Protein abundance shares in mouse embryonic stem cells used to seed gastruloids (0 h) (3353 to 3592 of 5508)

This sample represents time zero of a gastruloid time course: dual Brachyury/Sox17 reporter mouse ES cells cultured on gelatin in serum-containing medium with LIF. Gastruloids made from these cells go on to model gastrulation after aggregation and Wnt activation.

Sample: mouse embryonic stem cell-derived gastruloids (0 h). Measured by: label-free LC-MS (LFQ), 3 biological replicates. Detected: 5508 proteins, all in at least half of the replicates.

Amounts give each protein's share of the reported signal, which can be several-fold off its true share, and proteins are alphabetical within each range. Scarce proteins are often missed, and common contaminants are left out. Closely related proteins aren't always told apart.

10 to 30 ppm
L-aminoadipate-semialdehyde dehydrogenase-phosphopantetheinyl transferase (Aasdhppt)
Broad substrate specificity ATP-binding cassette transporter ABCG2 (Abcg2)
Arf-GAP with coiled-coil, ANK repeat and PH domain-containing protein 2 (Acap2)
Acyl-coenzyme A thioesterase 13 (Acot13)
Actin-related protein 8 (Actr8)
Acylphosphatase-1 (Acyp1)
Adhesion G protein-coupled receptor L2 (Adgrl2)
Mitochondrial inner membrane m-AAA protease component AFG3L1 (Afg3l1)
1-acyl-sn-glycerol-3-phosphate acyltransferase epsilon (Agpat5)
A-kinase anchor protein 8-like (Akap8l)
UDP-N-acetylglucosamine transferase subunit ALG13 (Alg13)
AP-1 complex subunit mu-2 (Ap1m2)
Serine/threonine-protein kinase A-Raf (Araf)
ADP-ribosylation factor GTPase-activating protein 1 (Arfgap1)
Rho GTPase-activating protein 12 (Arhgap12)
V-type proton ATPase 16 kDa proteolipid subunit c (Atp6v0c)
BH3-interacting domain death agonist (Bid)
Vesicle transport protein SEC20 (Bnip1)
BUD13 homolog (Bud13)
Calcium-regulated heat stable protein 1 (Carhsp1)
F-actin-uncapping protein LRRC16A (Carmil1)
Copper chaperone for superoxide dismutase (Ccs)
Cyclin-dependent kinase 2-associated protein 1 (Cdk2ap1/Cdk2ap2)
Chromatin remodeling regulator CECR2 (Cecr2)
Cilia- and flagella-associated protein 36 (Cfap36)
Coiled-coil-helix-coiled-coil-helix domain-containing protein 5 (Chchd5)
Charged multivesicular body protein 1a (Chmp1a)
Cytosolic iron-sulfur assembly component 2B (Ciao2b)
CDGSH iron-sulfur domain-containing protein 2 (Cisd2)
Claudin-6 (Cldn6)
Protein canopy homolog 4 (Cnpy4)
COMM domain-containing protein 1 (Commd1)
COMM domain-containing protein 3 (Commd3)
Catechol O-methyltransferase domain-containing protein 1 (Comtd1)
Coronin-1A (Coro1a)
Cytochrome c oxidase subunit 7A2-like, mitochondrial (Cox7a2l)
Serine/threonine-protein phosphatase CPPED1 (Cpped1)
Cellular retinoic acid-binding protein 2 (Crabp2)
Cartilage-associated protein (Crtap)
Quinone oxidoreductase-like protein 1 (Cryzl1)
Lysosomal protective protein (Ctsa)
CTTNBP2 N-terminal-like protein (Cttnbp2nl)
Cytoplasmic tRNA 2-thiolation protein 2 (Ctu2)
CXXC-type zinc finger protein 1 (Cxxc1)
CXXC motif containing zinc binding protein (Czib)
Dynactin subunit 3 (Dctn3)
L-xylulose reductase (Dcxr)
DENN domain-containing protein 10 (Dennd10)
Derlin-1 (Derl1)
Dolichol-phosphate mannosyltransferase subunit 3 (Dpm3)
tRNA-dihydrouridine(20) synthase [NAD(P)+]-like (Dus2)
Cytoplasmic dynein 1 light intermediate chain 2 (Dync1li2)
Enolase-phosphatase E1 (Enoph1)
Alpha-endosulfine (Ensa)
Band 4.1-like protein 3 (Epb41l3)
Epidermal growth factor receptor substrate 15 (Eps15)
Epidermal growth factor receptor kinase substrate 8-like protein 2 (Eps8l2)
Ergosterol biosynthetic protein 28 homolog (Erg28)
Endoplasmic reticulum-Golgi intermediate compartment protein 3 (Ergic3)
Exocyst complex component 1 (Exoc1)
Acyl-CoA (8-3)-desaturase (Fads1)
Constitutive coactivator of PPAR-gamma-like protein 1 (FAM120A)
FERM, ARHGEF and pleckstrin domain-containing protein 1 (Farp1)
F-box/LRR-repeat protein 20 (Fbxl20)
F-box only protein 21 (Fbxo21)
Peptidyl-prolyl cis-trans isomerase FKBP11 (Fkbp11)
Formin-binding protein 1-like (Fnbp1l)
Focadhesin (Focad)
40S small subunit processome assembly factor 1 (Fsaf1)
Fibronectin type III and SPRY domain-containing protein 1 (Fsd1)
tRNA (cytidine(32)/guanosine(34)-2'-O)-methyltransferase (Ftsj1)
Lysosomal acid glucosylceramidase (Gba1)
Gem-associated protein 6 (Gemin6)
Glucose-induced degradation protein 8 homolog (Gid8)
mRNA export factor GLE1 (Gle1)
Bifunctional UDP-N-acetylglucosamine 2-epimerase/N-acetylmannosamine kinase (Gne)
Golgin subfamily A member 4 (Golga4)
G-protein coupled receptor-associated sorting protein 1 (Gprasp1)
Growth factor receptor-bound protein 7 (Grb7)
Protein C10 (Grcc10)
Beta-adrenergic receptor kinase 1 (Grk2)
Granulins (Grn)
Glycogen synthase kinase-3 beta (Gsk3b)
General transcription factor IIH subunit 4 (Gtf2h4)
Very-long-chain (3R)-3-hydroxyacyl-CoA dehydratase 3 (Hacd3)
HAUS augmin-like complex subunit 1 (Haus1)
HAUS augmin-like complex subunit 3 (Haus3)
HAUS augmin-like complex subunit 5 (Haus5)
Adenosine 5'-monophosphoramidase HINT2 (Hint2)
Heterochromatin protein 1-binding protein 3 (Hp1bp3)
Integrator complex subunit 12 (Ints12)
Iron-sulfur cluster assembly enzyme ISCU (Iscu)
Integrin alpha-V (Itgav)
Intersectin-1 (Itsn1)
E3 ubiquitin-protein ligase KCMF1 (Kcmf1)
ER lumen protein-retaining receptor 1 (Kdelr1/Kdelr2)
DNA/RNA-binding protein KIN17 (Kin)
Kinesin light chain 1 (Klc1)
Kinesin light chain 4 (Klc4)
Krueppel-like factor 5 (Klf5)
Histone-lysine N-methyltransferase 2B (Kmt2b)
Galectin-3 (Lgals3)
LIM domain-containing protein 2 (Limd2)
Leucyl-cystinyl aminopeptidase (Lnpep)
Leucine-rich repeat flightless-interacting protein 2 (Lrrfip2)
Lipolysis-stimulated lipoprotein receptor (Lsr)
Melanoma-associated antigen D1 (Maged1)
Alpha-mannosidase 2 (Man2a1)
Mitogen-activated protein kinase kinase kinase 7 (Map3k7)
MAP7 domain-containing protein 1 (Map7d1)
MAP7 domain-containing protein 2 (Map7d2)
Mitogen-activated protein kinase 7 (Mapk7)
Mitogen-activated protein kinase 9 (Mapk9)
Microtubule-associated protein RP/EB family member 2 (Mapre2)
Induced myeloid leukemia cell differentiation protein Mcl-1 homolog (Mcl1)
Mediator of RNA polymerase II transcription subunit 14 (Med14)
Mediator of RNA polymerase II transcription subunit 16 (Med16)
Mediator of RNA polymerase II transcription subunit 25 (Med25)
Mediator of RNA polymerase II transcription subunit 8 (Med8)
Lactadherin (Mfge8)
[F-actin]-monooxygenase MICAL1 (Mical1)
Muskelin (Mkln1)
Motile sperm domain-containing protein 2 (Mospd2)
M-phase phosphoprotein 6 (Mphosph6)
55 kDa erythrocyte membrane protein (Mpp1)
Large ribosomal subunit protein mL43 (Mrpl43)
Large ribosomal subunit protein mL62 (Mrpl58)
Small ribosomal subunit protein uS17m (Mrps17)
Small ribosomal subunit protein uS2m (Mrps2)
Small ribosomal subunit protein mS33 (Mrps33)
Methionine synthase reductase (Mtrr)
Myosin light chain 3 (Myl3/Myl1)
NEDD4-binding protein 1 (N4bp1)
N-alpha-acetyltransferase 40 (Naa40)
Nicotinate phosphoribosyltransferase (Naprt)
Neuron navigator 1 (Nav1)
SH2/SH3 adapter protein Nck1 (Nck1)
Nuclear receptor coactivator 3 (Ncoa3)
Protein arginine methyltransferase NDUFAF7, mitochondrial (Ndufaf7)
NADH dehydrogenase [ubiquinone] 1 beta subcomplex subunit 11, mitochondrial (Ndufb11)
Nectin-2 (Nectin2)
Nucleoside diphosphate kinase homolog 7 (Nme7)
Nuclear respiratory factor 1 (Nrf1)
28S rRNA (cytosine-C(5))-methyltransferase (Nsun5)
Iron-sulfur cluster transfer protein NUBPL (Nubpl)
Nuclear ubiquitous casein and cyclin-dependent kinase substrate 1 (Nucks1)
Kinetochore protein Nuf2 (Nuf2)
Oxysterol-binding protein 1 (Osbp)
Oxysterol-binding protein-related protein 11 (Osbpl11)
Oxysterol-binding protein-related protein 9 (Osbpl9)
Platelet-activating factor acetylhydrolase IB subunit alpha2 (Pafah1b2)
Paralemmin-3 (Palm3)
Poly(A) polymerase gamma (Papolg)
PAX3- and PAX7-binding protein 1 (Paxbp1)
Propionyl-CoA carboxylase beta chain, mitochondrial (Pccb)
GPI inositol-deacylase (Pgap1)
PIN2/TERF1-interacting telomerase inhibitor 1 (Pinx1)
Putative phospholipase B-like 2 (Plbd2)
5'-3' exonuclease PLD3 (Pld3)
Polyamine-modulated factor 1 (Pmf1)
Protein O-glucosyltransferase 2 (Poglut2)
DNA polymerase epsilon subunit 3 (Pole3)
DNA-directed RNA polymerases I, II, and III subunit RPABC5 (Polr2l)
DNA-directed RNA polymerase III subunit RPC5 (Polr3e)
Phosphopantothenate--cysteine ligase (Ppcs)
Serine/threonine-protein phosphatase 2A 55 kDa regulatory subunit B delta isoform (Ppp2r2d)
Serine/threonine-protein phosphatase 2A 56 kDa regulatory subunit gamma isoform (Ppp2r5c)
Serine/threonine-protein phosphatase 2A 56 kDa regulatory subunit epsilon isoform (Ppp2r5e)
Papillary Renal Cell carcinoma (Translocation-associated) (Prcc)
Protein kinase C delta type (Prkcd)
Pentatricopeptide repeat-containing protein 2, mitochondrial (Ptcd2)
Prostaglandin E synthase 2 (Ptges2)
Tyrosine-protein phosphatase non-receptor type 14 (Ptpn14)
Ester hydrolase C11orf54 homolog (Q91V76)
Ras-related protein Rab-34 (Rab34)
Ras-related protein Rab-5B (Rab5b)
Rab9 effector protein with kelch motifs (Rabepk)
RNA binding protein fox-1 homolog 2 (Rbfox2)
RAB11-binding protein RELCH (Relch)
Required for excision 1-B domain-containing protein (Rex1bd)
Riboflavin kinase (Rfk)
Mitochondrial Rho GTPase 2 (Rhot2)
Chaperone Ric-8A (Ric8a)
Ribonuclease P protein subunit p40 (Rpp40)
Ribosomal protein S6 kinase beta-1 (Rps6kb1)
Ras-related GTP-binding protein C (Rragc)
RNA polymerase I-specific transcription initiation factor RRN3 (Rrn3)
RWD domain-containing protein 4 (Rwdd4)
Sal-like protein 1 (Sall1)
Lysosome membrane protein 2 (Scarb2)
N-terminal kinase-like protein (Scyl1)
Long-chain fatty acid transport protein 2 (Slc27a2)
Equilibrative nucleoside transporter 1 (Slc29a1)
Cationic amino acid transporter 3 (Slc7a3)
Stromal membrane-associated protein 1 (Smap1)
Nonsense-mediated mRNA decay factor SMG7 (Smg7)
Sphingomyelin phosphodiesterase 2 (Smpd2)
C-Jun-amino-terminal kinase-interacting protein 4 (Spag9)
Steroid receptor RNA activator 1 (Sra1)
Signal recognition particle 19 kDa protein (Srp19)
Signal recognition particle 9 kDa protein (Srp9)
Signal transducer and activator of transcription 1 (Stat1)
Striatin-interacting protein 1 (Strip1)
Syntaxin-7 (Stx7)
Surfeit locus protein 2 (Surf2)
Transcription initiation factor TFIID subunit 9 (Taf9)
Tubulin-specific chaperone C (Tbcc)
Serine/threonine-protein kinase TBK1 (Tbk1)
Trimethylguanosine synthase (Tgs1)
Thymocyte nuclear protein 1 (Thyn1)
Mitochondrial import inner membrane translocase subunit Tim9 (Timm9)
Serine/threonine-protein kinase tousled-like 2 (Tlk2)
Transmembrane emp24 domain-containing protein 4 (Tmed4)
Mitochondrial import receptor subunit TOM20 homolog (Tomm20)
Mitochondrial import receptor subunit TOM5 homolog (Tomm5)
Torsin-1A-interacting protein 1 (Tor1aip1)
Thiopurine S-methyltransferase (Tpmt)
Trafficking protein particle complex subunit 12 (Trappc12)
Triple functional domain protein (Trio)
tRNA methyltransferase 10 homolog C (Trmt10c)
tRNA-splicing endonuclease subunit Sen34 (Tsen34)
Gamma-tubulin complex component 3 (Tubgcp3)
Ubiquitin-conjugating enzyme E2 A (Ube2a)
Ubiquitin-conjugating enzyme E2 G1 (Ube2g1)
Ubiquitin-conjugating enzyme E2 R2 (Ube2r2)
Unconventional prefoldin RPB5 interactor (Uri1)
U3 small nucleolar RNA-associated protein 14 homolog B (Utp14b)
Vesicle-associated membrane protein 8 (Vamp8)
Syndetin (Vps50)
WD repeat-containing protein 37 (Wdr37)
WD repeat-containing protein 55 (Wdr55)
Serine/threonine-protein kinase WNK3 (Wnk3)
Threonylcarbamoyl-AMP synthase (Yrdc)
3'-5' RNA helicase YTHDC2 (Ythdc2)
Protein archease (Zbtb8os)
Zinc finger C2HC domain-containing protein 1A (Zc2hc1a)
Zinc finger CCHC domain-containing protein 3 (Zcchc3)
Zinc finger matrin-type protein 3 (Zmat3)
Zinc finger protein 532 (Znf532)
Zinc finger protein 687 (Znf687)